Eukaryotic translation initiation factor 4E (EIF4E), Gallus gallus

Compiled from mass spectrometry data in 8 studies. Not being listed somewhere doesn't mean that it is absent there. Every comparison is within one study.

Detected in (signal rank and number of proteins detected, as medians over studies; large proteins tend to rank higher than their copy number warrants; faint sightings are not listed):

chondrogenic micromass culture | rank 370 of 5900 (1 study)
midbrain | rank 540 of 5800 (1 study)
brain | rank 770 of 6300 (1 study)
DT40 cells | rank 800 of 5100 (2 studies, 720 to 880)
liver | rank 1100 of 5300 (1 study)
bursa of Fabricius (Gallus gallus with Reticuloendotheliosis virus) | rank 2100 of 5600 (1 study)

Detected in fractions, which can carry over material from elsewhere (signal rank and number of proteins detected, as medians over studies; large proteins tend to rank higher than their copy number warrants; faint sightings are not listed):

DT40 cells, chromatin | rank 1400 of 5700 (1 study)

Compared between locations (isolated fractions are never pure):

migrasomes (collagen) vs cell body, in Gallus gallus embryo cells: 1.9-fold lower (n=3)
migrasomes (trypsin) vs cell body, in Gallus gallus embryo cells: 2.2-fold lower (n=2)